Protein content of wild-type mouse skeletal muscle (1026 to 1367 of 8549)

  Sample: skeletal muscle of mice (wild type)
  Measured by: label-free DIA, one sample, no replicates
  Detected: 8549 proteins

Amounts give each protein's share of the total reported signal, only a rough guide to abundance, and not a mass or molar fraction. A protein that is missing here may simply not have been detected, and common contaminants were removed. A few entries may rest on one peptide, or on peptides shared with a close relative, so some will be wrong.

1026. Aimp2 Aminoacyl tRNA synthase complex-interacting multifunctional protein 2 [Q8R010]  120 ppm
1027. Csnk2a1 Casein kinase II subunit alpha [Q60737]  120 ppm
1028. Atxn2 Ataxin-2 [O70305]  120 ppm
1029. Lsm3 U6 snRNA-associated Sm-like protein LSm3 [P62311]  110 ppm
1030. Prkar2a cAMP-dependent protein kinase type II-alpha regulatory subunit [P12367]  110 ppm
1031. Sptb Spectrin beta chain, erythrocytic [P15508]  110 ppm
1032. Atp6v1e1 V-type proton ATPase subunit E 1 [P50518]  110 ppm
1033. Acyp1 Acylphosphatase-1 [P56376]  110 ppm
1034. Rpl30 Large ribosomal subunit protein eL30 [P62889]  110 ppm
1035. Pccb Propionyl-CoA carboxylase beta chain, mitochondrial [Q99MN9]  110 ppm
1036. Stt3a Dolichyl-diphosphooligosaccharide--protein glycosyltransferase subunit STT3A [P46978]  110 ppm
1037. Srp54 Signal recognition particle subunit SRP54 [P14576]  110 ppm
1038. Flot2 Flotillin-2 [Q60634]  110 ppm
1039. Cd81 CD81 antigen [P35762]  110 ppm
1040. Mcu Calcium uniporter protein, mitochondrial [Q3UMR5]  110 ppm
1041. Mypn Myopalladin [Q5DTJ9]  110 ppm
1042. Impdh2 Inosine-5'-monophosphate dehydrogenase 2 [P24547]  110 ppm
1043. Prkcsh Glucosidase 2 subunit beta [O08795]  110 ppm
1044. Hnrnpul2 Heterogeneous nuclear ribonucleoprotein U-like protein 2 [Q00PI9]  110 ppm
1045. Ankrd2 Ankyrin repeat domain-containing protein 2 [Q9WV06]  110 ppm
1046. Kpna3 Importin subunit alpha-4 [O35344]  110 ppm
1047. Tars1 Threonine--tRNA ligase 1, cytoplasmic [Q9D0R2]  110 ppm
1048. Septin2 Septin-2 [P42208]  110 ppm
1049. Tardbp TAR DNA-binding protein 43 [Q921F2]  110 ppm
1050. Hspb7 Heat shock protein beta-7 [P35385]  110 ppm
1051. Glrx5 Glutaredoxin-related protein 5, mitochondrial [Q80Y14]  110 ppm
1052. Ywhab 14-3-3 protein beta/alpha [Q9CQV8]  110 ppm
1053. Pafah1b2 Platelet-activating factor acetylhydrolase IB subunit alpha2 [Q61206]  110 ppm
1054. Gnai2 Guanine nucleotide-binding protein G(i) subunit alpha-2 [P08752]  110 ppm
1055. Thop1 Thimet oligopeptidase [Q8C1A5]  110 ppm
1056. Cul5 Cullin-5 [Q9D5V5]  110 ppm
1057. Osbp Oxysterol-binding protein 1 [Q3B7Z2]  110 ppm
1058. Coq6 Ubiquinone biosynthesis monooxygenase COQ6, mitochondrial [Q8R1S0]  110 ppm
1059. Oxsr1 Serine/threonine-protein kinase OSR1 [Q6P9R2]  110 ppm
1060. Sptbn1 Spectrin beta chain, non-erythrocytic 1 [Q62261]  110 ppm
1061. Rcn3 Reticulocalbin-3 [Q8BH97]  110 ppm
1062. F11r Junctional adhesion molecule A [O88792]  110 ppm
1063. Gstm1 Glutathione S-transferase Mu 1 [P10649]  110 ppm
1064. Cdc42 Cell division control protein 42 homolog [P60766]  110 ppm
1065. Hsph1 Heat shock protein 105 kDa [Q61699]  110 ppm
1066. Dhrs4 Dehydrogenase/reductase SDR family member 4 [Q99LB2]  110 ppm
1067. Eml1 Echinoderm microtubule-associated protein-like 1 [Q05BC3]  110 ppm
1068. Gpt Alanine aminotransferase 1 [Q8QZR5]  110 ppm
1069. Pitpna Phosphatidylinositol transfer protein alpha isoform [P53810]  110 ppm
1070. Gbe1 1,4-alpha-glucan-branching enzyme [Q9D6Y9]  110 ppm
1071. Ssb Lupus La protein homolog [P32067]  110 ppm
1072. Sh3bgrl Adapter Sh3bgrl [Q9JJU8]  110 ppm
1073. Ptges2 Prostaglandin E synthase 2 [Q8BWM0]  110 ppm
1074. Eif3j2 Eukaryotic translation initiation factor 3 subunit J-B [Q66JS6]  110 ppm
1075. Eif3e Eukaryotic translation initiation factor 3 subunit E [P60229]  110 ppm
1076. Necap2 Adaptin ear-binding coat-associated protein 2 [Q9D1J1]  110 ppm
1077. Ank3 Ankyrin-3 [G5E8K5]  110 ppm
1078. Pmpca Mitochondrial-processing peptidase subunit alpha [Q9DC61]  110 ppm
1079. Eci2 Enoyl-CoA delta isomerase 2 [Q9WUR2]  110 ppm
1080. Grhpr Glyoxylate reductase/hydroxypyruvate reductase [Q91Z53]  110 ppm
1081. Mtx2 Metaxin-2 [O88441]  110 ppm
1082. Smim20 Small integral membrane protein 20 [D3Z7Q2]  110 ppm
1083. Thnsl1 Threonine synthase-like 1 [Q8BH55]  110 ppm
1084. Ndufa6 NADH dehydrogenase [ubiquinone] 1 alpha subcomplex subunit 6 [Q9CQZ5]  110 ppm
1085. Actr2 Actin-related protein 2 [P61161]  110 ppm
1086. Spcs1 Signal peptidase complex subunit 1 [Q9D958]  110 ppm
1087. Ace Angiotensin-converting enzyme [P09470]  110 ppm
1088. Rpl28 Large ribosomal subunit protein eL28 [P41105]  110 ppm
1089. Cst3 Cystatin-C [P21460]  110 ppm
1090. Myo1c Unconventional myosin-Ic [Q9WTI7]  110 ppm
1091. Ptrh2 Peptidyl-tRNA hydrolase 2, mitochondrial [Q8R2Y8]  110 ppm
1092. Ide Insulin-degrading enzyme [Q9JHR7]  110 ppm
1093. Col6a2 Collagen alpha-2(VI) chain [Q02788]  110 ppm
1094. Jph1 Junctophilin-1 [Q9ET80]  110 ppm
1095. Adh1 Alcohol dehydrogenase 1 [P00329]  110 ppm
1096. Adipoq Adiponectin [Q60994]  110 ppm
1097. Serpina3m Serine protease inhibitor A3M [Q03734]  110 ppm
1098. Itgb1bp2 Integrin beta-1-binding protein 2 [Q9R000]  110 ppm
1099. Pdia4 Protein disulfide-isomerase A4 [P08003]  110 ppm
1100. Hrg Histidine-rich glycoprotein [Q9ESB3]  110 ppm
1101. Pgam5 Serine/threonine-protein phosphatase PGAM5, mitochondrial [Q8BX10]  110 ppm
1102. Cfd Complement factor D [P03953]  110 ppm
1103. Sccpdh Saccharopine dehydrogenase-like oxidoreductase [Q8R127]  110 ppm
1104. Lrrc38 Leucine-rich repeat-containing protein 38 [A2VDH3]  110 ppm
1105. Map1lc3b Microtubule-associated protein 1 light chain 3 beta [Q9CQV6]  110 ppm
1106. Aldh4a1 Delta-1-pyrroline-5-carboxylate dehydrogenase, mitochondrial [Q8CHT0]  110 ppm
1107. Prkacb cAMP-dependent protein kinase catalytic subunit beta [P68181]  110 ppm
1108. Bpnt1 3'(2'),5'-bisphosphate nucleotidase 1 [Q9Z0S1]  110 ppm
1109. Myl12b Myosin regulatory light chain 12B [Q3THE2]  110 ppm
1110. Apex1 DNA repair nuclease/redox regulator APEX1 [P28352]  110 ppm
1111. Rps6ka3 Ribosomal protein S6 kinase alpha-3 [P18654]  110 ppm
1112. Sec23a Protein transport protein Sec23A [Q01405]  100 ppm
1113. Usp10 Ubiquitin carboxyl-terminal hydrolase 10 [P52479]  100 ppm
1114. S100a13 Protein S100-A13 [P97352]  100 ppm
1115. Fetub Fetuin-B [Q9QXC1]  100 ppm
1116. Ube2i SUMO-conjugating enzyme UBC9 [P63280]  100 ppm
1117. Gart Trifunctional purine biosynthetic protein adenosine-3 [Q64737]  100 ppm
1118. Lama4 Laminin subunit alpha-4 [P97927]  100 ppm
1119. Cand2 Cullin-associated NEDD8-dissociated protein 2 [Q6ZQ73]  100 ppm
1120. Nid2 Nidogen-2 [O88322]  100 ppm
1121. Serpinb1a Leukocyte elastase inhibitor A [Q9D154]  100 ppm
1122. Cotl1 Coactosin-like protein [Q9CQI6]  100 ppm
1123. Fitm2 Acyl-coenzyme A diphosphatase FITM2 [P59266]  100 ppm
1124. Ehd1 EH domain-containing protein 1 [Q9WVK4]  100 ppm
1125. Cops4 COP9 signalosome complex subunit 4 [O88544]  100 ppm
1126. Ppm1b Protein phosphatase 1B [P36993]  100 ppm
1127. Pcmt1 Protein-L-isoaspartate(D-aspartate) O-methyltransferase [P23506]  100 ppm
1128. Tmed10 Transmembrane emp24 domain-containing protein 10 [Q9D1D4]  100 ppm
1129. Caprin1 Caprin-1 [Q60865]  100 ppm
1130. Lgalsl Galectin-related protein [Q8VED9]  100 ppm
1131. Cnn3 Calponin-3 [Q9DAW9]  100 ppm
1132. Tmtc3 Protein O-mannosyl-transferase TMTC3 [Q8BRH0]  100 ppm
1133. Snrpb Small nuclear ribonucleoprotein-associated protein B [P27048]  100 ppm
1134. Pdap1 28 kDa heat- and acid-stable phosphoprotein [Q3UHX2]  100 ppm
1135. Apoc3 Apolipoprotein C-III [P33622]  100 ppm
1136. Otub1 Ubiquitin thioesterase OTUB1 [Q7TQI3]  100 ppm
1137. Cbx3 Chromobox protein homolog 3 [P23198]  100 ppm
1138. Tmx2 Thioredoxin-related transmembrane protein 2 [Q9D710]  100 ppm
1139. Map2k1 Dual specificity mitogen-activated protein kinase kinase 1 [P31938]  100 ppm
1140. Dhx9 ATP-dependent RNA helicase A [O70133]  100 ppm
1141. Sub1 Activated RNA polymerase II transcriptional coactivator p15 [P11031]  100 ppm
1142. Cacna1s Voltage-dependent L-type calcium channel subunit alpha-1S [Q02789]  100 ppm
1143. Shmt2 Serine hydroxymethyltransferase, mitochondrial [Q9CZN7]  100 ppm
1144. Rpa3 Replication protein A 14 kDa subunit [Q9CQ71]  100 ppm
1145. Scamp1 Secretory carrier-associated membrane protein 1 [Q8K021]  100 ppm
1146. Homer1 Homer protein homolog 1 [Q9Z2Y3]  100 ppm
1147. Bcap31 B-cell receptor-associated protein 31 [Q61335]  100 ppm
1148. Acot1 Acyl-coenzyme A thioesterase 1 [O55137]  100 ppm
1149. Pacsin2 Protein kinase C and casein kinase substrate in neurons protein 2 [Q9WVE8]  100 ppm
1150. Auh Methylglutaconyl-CoA hydratase, mitochondrial [Q9JLZ3]  100 ppm
1151. Pitrm1 Presequence protease, mitochondrial [Q8K411]  100 ppm
1152. Commd3 COMM domain-containing protein 3 [Q63829]  99 ppm
1153. Rps27 Small ribosomal subunit protein eS27 [Q6ZWU9]  99 ppm
1154. Aprt Adenine phosphoribosyltransferase [P08030]  99 ppm
1155. Npepl1 Probable aminopeptidase NPEPL1 [Q6NSR8]  99 ppm
1156. Glod4 Glyoxalase domain-containing protein 4 [Q9CPV4]  99 ppm
1157. Mtatp6 ATP synthase F(0) complex subunit a [P00848]  99 ppm
1158. Dnm2 Dynamin-2 [P39054]  99 ppm
1159. Purb Transcriptional regulator protein Pur-beta [O35295]  99 ppm
1160. Cbr1 Carbonyl reductase [NADPH] 1 [P48758]  99 ppm
1161. Crip1 Cysteine-rich protein 1 [P63254]  99 ppm
1162. Cacybp Calcyclin-binding protein [Q9CXW3]  98 ppm
1163. Jph2 Junctophilin-2 [Q9ET78]  98 ppm
1164. Acaa1a 3-ketoacyl-CoA thiolase A, peroxisomal [Q921H8]  98 ppm
1165. Naxd ATP-dependent (S)-NAD(P)H-hydrate dehydratase [Q9CZ42]  98 ppm
1166. Taf2 Transcription initiation factor TFIID subunit 2 [Q8C176]  98 ppm
1167. Mfap4 Microfibril-associated glycoprotein 4 [Q9D1H9]  98 ppm
1168. Ppp1r7 Protein phosphatase 1 regulatory subunit 7 [Q3UM45]  98 ppm
1169. Dync1i2 Cytoplasmic dynein 1 intermediate chain 2 [O88487]  98 ppm
1170. Smtnl2 Smoothelin-like protein 2 [Q8CI12]  97 ppm
1171. Clpp ATP-dependent Clp protease proteolytic subunit, mitochondrial [O88696]  97 ppm
1172. Mrpl24 Large ribosomal subunit protein uL24m [Q9CQ06]  97 ppm
1173. Prpf19 Pre-mRNA-processing factor 19 [Q99KP6]  97 ppm
1174. Mri1 Methylthioribose-1-phosphate isomerase [Q9CQT1]  97 ppm
1175. Set Protein SET [Q9EQU5]  97 ppm
1176. Emc1 ER membrane protein complex subunit 1 [Q8C7X2]  97 ppm
1177. Lamp2 Lysosome-associated membrane glycoprotein 2 [P17047]  97 ppm
1178. Txn2 Thioredoxin, mitochondrial [P97493]  97 ppm
1179. Rtn4 Reticulon-4 [Q99P72]  97 ppm
1180. Blvra Biliverdin reductase A [Q9CY64]  96 ppm
1181. Anp32e Acidic leucine-rich nuclear phosphoprotein 32 family member E [P97822]  96 ppm
1182. Hmgb2 High mobility group protein B2 [P30681]  95 ppm
1183. Ndufs7 NADH dehydrogenase [ubiquinone] iron-sulfur protein 7, mitochondrial [Q9DC70]  95 ppm
1184. Timm13 Mitochondrial import inner membrane translocase subunit Tim13 [P62075]  95 ppm
1185. Ttc27 Tetratricopeptide repeat protein 27 [Q8CD92]  95 ppm
1186. Gbp5 Guanylate-binding protein 5 [Q8CFB4]  95 ppm
1187. Vwa5a von Willebrand factor A domain-containing protein 5A [Q99KC8]  95 ppm
1188. Pde4a 3',5'-cyclic-AMP phosphodiesterase 4A [O89084]  95 ppm
1189. Asrgl1 Isoaspartyl peptidase/L-asparaginase [Q8C0M9]  94 ppm
1190. Nit2 Omega-amidase NIT2 [Q9JHW2]  94 ppm
1191. C11orf54 Ester hydrolase C11orf54 homolog [Q91V76]  94 ppm
1192. Tgfbr1 TGF-beta receptor type-1 [Q64729]  94 ppm
1193. Pfdn1 Prefoldin subunit 1 [Q9CWM4]  94 ppm
1194. Me1 NADP-dependent malic enzyme [P06801]  94 ppm
1195. Hspb8 Heat shock protein beta-8 [Q9JK92]  94 ppm
1196. Gpx3 Glutathione peroxidase 3 [P46412]  94 ppm
1197. Hsd17b8 (3R)-3-hydroxyacyl-CoA dehydrogenase [P50171]  94 ppm
1198. Prmt1 Protein arginine N-methyltransferase 1 [Q9JIF0]  94 ppm
1199. Mybbp1a Myb-binding protein 1A [Q7TPV4]  93 ppm
1200. Col3a1 Collagen alpha-1(III) chain [P08121]  93 ppm
1201. Srpra Signal recognition particle receptor subunit alpha [Q9DBG7]  93 ppm
1202. Ap2m1 AP-2 complex subunit mu [P84091]  93 ppm
1203. Synpo Synaptopodin [Q8CC35]  93 ppm
1204. Iqgap1 Ras GTPase-activating-like protein IQGAP1 [Q9JKF1]  93 ppm
1205. Atad1 Outer mitochondrial transmembrane helix translocase [Q9D5T0]  92 ppm
1206. Pitpnb Phosphatidylinositol transfer protein beta isoform [P53811]  92 ppm
1207. Lamp1 Lysosome-associated membrane glycoprotein 1 [P11438]  92 ppm
1208. Apmap Adipocyte plasma membrane-associated protein [Q9D7N9]  92 ppm
1209. Cep78 Centrosomal protein of 78 kDa [Q6IRU7]  92 ppm
1210. Coro1b Coronin-1B [Q9WUM3]  92 ppm
1211. Ganab Neutral alpha-glucosidase AB [Q8BHN3]  92 ppm
1212. Spcs3 Signal peptidase complex subunit 3 [Q6ZWQ7]  92 ppm
1213. Fasn Fatty acid synthase [P19096]  92 ppm
1214. Mtfp1 Mitochondrial fission process protein 1 [Q9CRB8]  92 ppm
1215. Pdcd6ip Programmed cell death 6-interacting protein [Q9WU78]  92 ppm
1216. Ric8a Chaperone Ric-8A [Q3TIR3]  92 ppm
1217. H2-D1 H-2 class I histocompatibility antigen, D-B alpha chain [P01899]  92 ppm
1218. Srprb Signal recognition particle receptor subunit beta [P47758]  92 ppm
1219. Eif3h Eukaryotic translation initiation factor 3 subunit H [Q91WK2]  92 ppm
1220. Cops7a COP9 signalosome complex subunit 7a [Q9CZ04]  91 ppm
1221. Ap2b1 AP-2 complex subunit beta [Q9DBG3]  91 ppm
1222. Cyb5a Cytochrome b5 [P56395]  91 ppm
1223. Cops8 COP9 signalosome complex subunit 8 [Q8VBV7]  91 ppm
1224. Dctn1 Dynactin subunit 1 [O08788]  91 ppm
1225. Mapre3 Microtubule-associated protein RP/EB family member 3 [Q6PER3]  91 ppm
1226. Myl6b Myosin light chain 6B [Q8CI43]  91 ppm
1227. Sh3glb1 Endophilin-B1 [Q9JK48]  91 ppm
1228. Actr1a Alpha-centractin [P61164]  91 ppm
1229. Pnp Purine nucleoside phosphorylase [P23492]  90 ppm
1230. Actr3 Actin-related protein 3 [Q99JY9]  90 ppm
1231. Sypl1 Synaptophysin-like protein 1 [O09117]  90 ppm
1232. Lnpk Endoplasmic reticulum junction formation protein lunapark [Q7TQ95]  90 ppm
1233. Sgcd Delta-sarcoglycan [P82347]  90 ppm
1234. Rhoa Transforming protein RhoA [Q9QUI0]  90 ppm
1235. Pea15 Astrocytic phosphoprotein PEA-15 [Q62048]  90 ppm
1236. Aoc3 Amine oxidase [copper-containing] 3 [O70423]  90 ppm
1237. Wars1 Tryptophan--tRNA ligase, cytoplasmic [P32921]  90 ppm
1238. Psmb7 Proteasome subunit beta type-7 [P70195]  90 ppm
1239. Rheb GTP-binding protein Rheb [Q921J2]  90 ppm
1240. Lrrc20 Leucine-rich repeat-containing protein 20 [Q8CI70]  89 ppm
1241. Elavl1 ELAV-like protein 1 [P70372]  89 ppm
1242. Macroh2a1 Core histone macro-H2A.1 [Q9QZQ8]  89 ppm
1243. Kng1 Kininogen-1 [O08677]  89 ppm
1244. Stk38l Serine/threonine-protein kinase 38-like [Q7TSE6]  89 ppm
1245. Iars2 Isoleucine--tRNA ligase, mitochondrial [Q8BIJ6]  89 ppm
1246. Pcyt1b Choline-phosphate cytidylyltransferase B [Q811Q9]  89 ppm
1247. Coq5 2-methoxy-6-polyprenyl-1,4-benzoquinol methylase, mitochondrial [Q9CXI0]  89 ppm
1248. Plin1 Perilipin-1 [Q8CGN5]  89 ppm
1249. Smyd1 Histone-lysine N-methyltransferase Smyd1 [P97443]  89 ppm
1250. Gpd1l Glycerol-3-phosphate dehydrogenase 1-like protein [Q3ULJ0]  89 ppm
1251. Parvb Beta-parvin [Q9ES46]  89 ppm
1252. Apoe Apolipoprotein E [P08226]  88 ppm
1253. Gsr Glutathione reductase, mitochondrial [P47791]  88 ppm
1254. Arf5 ADP-ribosylation factor 5 [P84084]  88 ppm
1255. Copg1 Coatomer subunit gamma-1 [Q9QZE5]  88 ppm
1256. Stac3 SH3 and cysteine-rich domain-containing protein 3 [Q8BZ71]  88 ppm
1257. Gdi1 Rab GDP dissociation inhibitor alpha [P50396]  88 ppm
1258. Rpl11 Large ribosomal subunit protein uL5 [Q9CXW4]  88 ppm
1259. Uggt1 UDP-glucose:glycoprotein glucosyltransferase 1 [Q6P5E4]  88 ppm
1260. Arf4 ADP-ribosylation factor 4 [P61750]  88 ppm
1261. Uso1 General vesicular transport factor p115 [Q9Z1Z0]  88 ppm
1262. Mapkapk2 MAP kinase-activated protein kinase 2 [P49138]  88 ppm
1263. Matr3 Matrin-3 [Q8K310]  88 ppm
1264. Ccdc42 Coiled-coil domain-containing protein 42 [Q5SV66]  87 ppm
1265. Atp1a1 Sodium/potassium-transporting ATPase subunit alpha-1 [Q8VDN2]  87 ppm
1266. Mcam Cell surface glycoprotein MUC18 [Q8R2Y2]  87 ppm
1267. Lbr Delta(14)-sterol reductase LBR [Q3U9G9]  87 ppm
1268. Hint2 Adenosine 5'-monophosphoramidase HINT2 [Q9D0S9]  87 ppm
1269. Abcc9 ATP-binding cassette sub-family C member 9 [P70170]  87 ppm
1270. Macroh2a2 Core histone macro-H2A.2 [Q8CCK0]  87 ppm
1271. Ptcd3 Small ribosomal subunit protein mS39 [Q14C51]  87 ppm
1272. Bphl Serine hydrolase BPHL [Q8R164]  87 ppm
1273. Atg3 Ubiquitin-like-conjugating enzyme ATG3 [Q9CPX6]  87 ppm
1274. Abcb7 Iron-sulfur clusters transporter ABCB7, mitochondrial [Q61102]  87 ppm
1275. Abcc1 Multidrug resistance-associated protein 1 [O35379]  87 ppm
1276. Lrrn4cl LRRN4 C-terminal-like protein [Q3TYX2]  87 ppm
1277. Itpa Inosine triphosphate pyrophosphatase [Q9D892]  87 ppm
1278. Mettl21c Protein-lysine methyltransferase METTL21C [Q8BLU2]  87 ppm
1279. Ube2r2 Ubiquitin-conjugating enzyme E2 R2 [Q6ZWZ2]  86 ppm
1280. Uqcc2 Ubiquinol-cytochrome c reductase complex assembly factor 2 [Q9CQY6]  86 ppm
1281. Capn3 Calpain-3 [Q64691]  86 ppm
1282. Marcks Myristoylated alanine-rich C-kinase substrate [P26645]  86 ppm
1283. Usp15 Ubiquitin carboxyl-terminal hydrolase 15 [Q8R5H1]  86 ppm
1284. Cmpk1 UMP-CMP kinase [Q9DBP5]  86 ppm
1285. Cav3 Caveolin-3 [P51637]  86 ppm
1286. Pdcl3 Phosducin-like protein 3 [Q8BVF2]  86 ppm
1287. Usp9x Ubiquitin carboxyl-terminal hydrolase 9X [P70398]  86 ppm
1288. Ostc Oligosaccharyltransferase complex subunit OSTC [Q78XF5]  86 ppm
1289. B2m Beta-2-microglobulin [P01887]  86 ppm
1290. Mapk14 Mitogen-activated protein kinase 14 [P47811]  86 ppm
1291. Dnaja2 DnaJ homolog subfamily A member 2 [Q9QYJ0]  85 ppm
1292. Psme2 Proteasome activator complex subunit 2 [P97372]  85 ppm
1293. Mtpn Myotrophin [P62774]  85 ppm
1294. Qars1 Glutamine--tRNA ligase [Q8BML9]  85 ppm
1295. Itga7 Integrin alpha-7 [Q61738]  85 ppm
1296. Abracl Costars family protein ABRACL [Q4KML4]  85 ppm
1297. Mrps27 Small ribosomal subunit protein mS27 [Q8BK72]  85 ppm
1298. Romo1 Reactive oxygen species modulator 1 [P60603]  85 ppm
1299. Mgst3 Glutathione S-transferase 3, mitochondrial [Q9CPU4]  85 ppm
1300. Esyt1 Extended synaptotagmin-1 [Q3U7R1]  84 ppm
1301. Khsrp Far upstream element-binding protein 2 [Q3U0V1]  84 ppm
1302. Mycbp c-Myc-binding protein [Q9EQS3]  84 ppm
1303. Rap1gds1 Rap1 GTPase-GDP dissociation stimulator 1 [E9Q912]  84 ppm
1304. Sgta Small glutamine-rich tetratricopeptide repeat-containing protein alpha [Q8BJU0]  84 ppm
1305. Rrbp1 Ribosome-binding protein 1 [Q99PL5]  84 ppm
1306. RTRAF RNA transcription, translation and transport factor protein [Q9CQE8]  84 ppm
1307. Cap1 Adenylyl cyclase-associated protein 1 [P40124]  84 ppm
1308. Cd47 Leukocyte surface antigen CD47 [Q61735]  84 ppm
1309. Ech1 Delta(3,5)-Delta(2,4)-dienoyl-CoA isomerase, mitochondrial [O35459]  84 ppm
1310. Fahd1 Oxaloacetate tautomerase FAHD1, mitochondrial [Q8R0F8]  84 ppm
1311. Srsf4 Serine/arginine-rich splicing factor 4 [Q8VE97]  84 ppm
1312. Tubb6 Tubulin beta-6 chain [Q922F4]  84 ppm
1313. Cbr4 3-oxoacyl-[acyl-carrier-protein] reductase [Q91VT4]  83 ppm
1314. Gphn Gephyrin [Q8BUV3]  83 ppm
1315. Grwd1 Glutamate-rich WD repeat-containing protein 1 [Q810D6]  83 ppm
1316. Uros Uroporphyrinogen-III synthase [P51163]  83 ppm
1317. Srsf5 Serine/arginine-rich splicing factor 5 [O35326]  83 ppm
1318. Mapk3 Mitogen-activated protein kinase 3 [Q63844]  83 ppm
1319. Mgll Monoglyceride lipase [O35678]  83 ppm
1320. Sf3b3 Splicing factor 3B subunit 3 [Q921M3]  83 ppm
1321. Ddah2 Putative hydrolase DDAH2 [Q99LD8]  83 ppm
1322. Atad3a ATPase family AAA domain-containing protein 3A [Q925I1]  83 ppm
1323. Rab6a Ras-related protein Rab-6A [P35279]  83 ppm
1324. Slirp SRA stem-loop-interacting RNA-binding protein, mitochondrial [Q9D8T7]  83 ppm
1325. Clns1a Methylosome subunit pICln [Q61189]  82 ppm
1326. Tst Thiosulfate sulfurtransferase [P52196]  82 ppm
1327. Derl1 Derlin-1 [Q99J56]  82 ppm
1328. Rras Ras-related protein R-Ras [P10833]  82 ppm
1329. Snrpg Small nuclear ribonucleoprotein G [P62309]  82 ppm
1330. Prkaa2 5'-AMP-activated protein kinase catalytic subunit alpha-2 [Q8BRK8]  82 ppm
1331. Galk1 Galactokinase [Q9R0N0]  82 ppm
1332. Mars1 Methionine--tRNA ligase, cytoplasmic [Q68FL6]  82 ppm
1333. Mccc1 Methylcrotonoyl-CoA carboxylase subunit alpha, mitochondrial [Q99MR8]  82 ppm
1334. Rpn2 Dolichyl-diphosphooligosaccharide--protein glycosyltransferase subunit 2 [Q9DBG6]  82 ppm
1335. Timm50 Mitochondrial import inner membrane translocase subunit TIM50 [Q9D880]  82 ppm
1336. Art3 Ecto-ADP-ribosyltransferase 3 [Q8R2G4]  81 ppm
1337. Ndufv3 NADH dehydrogenase [ubiquinone] flavoprotein 3, mitochondrial [Q8BK30]  81 ppm
1338. Apoa2 Apolipoprotein A-II [P09813]  81 ppm
1339. Dysf Dysferlin [Q9ESD7]  81 ppm
1340. Cndp2 Cytosolic non-specific dipeptidase [Q9D1A2]  81 ppm
1341. Bub3 Mitotic checkpoint protein BUB3 [Q9WVA3]  81 ppm
1342. Tceal7 Transcription elongation factor A protein-like 7 [A3KGA4]  81 ppm
1343. Smc3 Structural maintenance of chromosomes protein 3 [Q9CW03]  81 ppm
1344. Shmt1 Serine hydroxymethyltransferase, cytosolic [P50431]  81 ppm
1345. Tomm20 Mitochondrial import receptor subunit TOM20 homolog [Q9DCC8]  80 ppm
1346. Memo1 Protein MEMO1 [Q91VH6]  80 ppm
1347. Casp3 Caspase-3 [P70677]  80 ppm
1348. Vps29 Vacuolar protein sorting-associated protein 29 [Q9QZ88]  80 ppm
1349. Kpna6 Importin subunit alpha-7 [O35345]  80 ppm
1350. U2af2 Splicing factor U2AF 65 kDa subunit [P26369]  80 ppm
1351. Sp100 Nuclear autoantigen Sp-100 [O35892]  80 ppm
1352. Psmb2 Proteasome subunit beta type-2 [Q9R1P3]  80 ppm
1353. Rtn4ip1 NAD(P)H oxidoreductase RTN4IP1, mitochondrial [Q924D0]  80 ppm
1354. Dusp23 Dual specificity protein phosphatase 23 [Q6NT99]  80 ppm
1355. Letmd1 LETM1 domain-containing protein 1 [Q924L1]  79 ppm
1356. Coq10b Coenzyme Q-binding protein COQ10 homolog B, mitochondrial [Q3THF9]  79 ppm
1357. Ilkap Integrin-linked kinase-associated serine/threonine phosphatase 2C [Q8R0F6]  79 ppm
1358. Myl6 Myosin light polypeptide 6 [Q60605]  79 ppm
1359. Abcf2 ATP-binding cassette sub-family F member 2 [Q99LE6]  79 ppm
1360. Fech Ferrochelatase, mitochondrial [P22315]  79 ppm
1361. Eif5b Eukaryotic translation initiation factor 5B [Q05D44]  79 ppm
1362. Lmod3 Leiomodin-3 [E9QA62]  79 ppm
1363. Hs6st1 Heparan-sulfate 6-O-sulfotransferase 1 [Q9QYK5]  79 ppm
1364. Scp2 Sterol carrier protein 2 [P32020]  79 ppm
1365. Rexo1 RNA exonuclease 1 homolog [Q7TT28]  79 ppm
1366. Krt7 Keratin, type II cytoskeletal 7 [Q9DCV7]  79 ppm
1367. Snap91 Clathrin coat assembly protein AP180 [Q61548]  79 ppm